Early change in plasma polar metabolites after 4 hours of high-dose glucagon infusion in adults with overweight or obesity

Healthy adults with overweight or obesity began a continuous intravenous glucagon infusion at 25 ng/kg/min, ramped over the first 4 hours. Plasma drawn at 4 hours is compared with plasma from 30 minutes before the start. Glucagon acts on the liver to raise glucose output and to accelerate amino acid uptake and breakdown. The 4-hour draw was not taken in the overnight-fasted state.

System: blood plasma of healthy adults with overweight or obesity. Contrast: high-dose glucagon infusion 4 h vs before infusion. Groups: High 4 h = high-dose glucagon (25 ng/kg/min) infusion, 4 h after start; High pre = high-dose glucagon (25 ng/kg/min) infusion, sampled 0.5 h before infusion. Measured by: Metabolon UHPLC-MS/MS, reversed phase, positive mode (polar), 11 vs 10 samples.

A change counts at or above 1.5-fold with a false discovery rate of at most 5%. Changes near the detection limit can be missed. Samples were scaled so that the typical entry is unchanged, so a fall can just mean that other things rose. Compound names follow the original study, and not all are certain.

Of 171 compounds tested, 7 were higher and 18 lower in “High 4 h” than in “High pre”.

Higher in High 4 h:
Name,Fold,Consistent replicates,q
Adenosine,2.2-fold,11/11,0.007
Formiminoglutamic acid,2-fold,11/11,0.002
2-Oxoarginine (tentative),2-fold,11/11,0.0002
Aspartic acid,1.8-fold,10/11,0.03
N4-Acetylcytidine,1.8-fold,10/11,0.01
Succinylcarnitine,1.8-fold,11/11,2e-05
Indole-3-carboxaldehyde,1.7-fold,11/11,0.009

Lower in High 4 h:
Name,Fold,Consistent replicates,q
gamma-Glutamyl-2-aminobutyric acid,3-fold,10/11,0.003
gamma-Glutamylmethionine,2.4-fold,11/11,2e-05
gamma-Glutamyllysine,2.1-fold,11/11,2e-05
gamma-Glutamylcitrulline (tentative),2-fold,11/11,2e-05
CAR 6:0,1.9-fold,11/11,0.0005
Hexanoylglutamine,1.9-fold,10/11,0.03
gamma-Glutamylglycine,1.8-fold,11/11,0.008
gamma-Glutamylhistidine,1.7-fold,11/11,0.002
Threonine,1.7-fold,11/11,0.0002
gamma-Glutamylthreonine,1.7-fold,11/11,0.001
Methionine,1.7-fold,11/11,9e-05
S-Methylcysteine sulfoxide,1.6-fold,11/11,0.003
gamma-Glutamyltyrosine,1.6-fold,11/11,0.003
gamma-Glutamylglutamic acid,1.6-fold,11/11,0.007
gamma-Glutamylisoleucine (tentative),1.6-fold,11/11,0.006
Methionine sulfoxide,1.6-fold,11/11,9e-05
Asparagine,1.6-fold,11/11,8e-05
gamma-Glutamylglutamine,1.5-fold,11/11,0.001

Methionine, threonine, asparagine and many gamma-glutamyl dipeptides fall within hours. Adenosine, aspartic acid and formiminoglutamic acid, a histidine breakdown intermediate, rise. Placebo samples at 4 hours do not share this pattern, which argues against the feeding difference alone explaining it.